== Programmed cell death 4 (PDCD4) in Chlorocebus sabaeus ==

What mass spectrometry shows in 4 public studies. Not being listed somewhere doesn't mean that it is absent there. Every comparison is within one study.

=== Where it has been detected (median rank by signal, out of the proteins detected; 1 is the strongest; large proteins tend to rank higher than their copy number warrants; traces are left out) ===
  Vero E6 cells	rank 2500 of 5100 (2 studies, 2400 to 2600)
  Vero E6 cells (Chlorocebus sabaeus with Severe acute respiratory syndrome coronavirus 2)	rank 2900 of 4400 (3 studies, 2700 to 3000)
  COS-7 cells	rank 5500 of 7900 (1 study)